# Toxoplasma gondii TGGT1_297500 T-complex protein 1 eta subunit [S7UKY6]

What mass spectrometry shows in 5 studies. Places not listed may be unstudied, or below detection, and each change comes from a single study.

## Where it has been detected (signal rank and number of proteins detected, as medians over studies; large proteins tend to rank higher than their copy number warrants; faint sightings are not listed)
cultured cells — #230 of 2600 (1 study)
tachyzoites — #320 of 4400 (3 studies, 260 to 370)

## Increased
Toxoplasma gondii infection vs uninfected, in cultured human cells: quantified only in infected (n=6)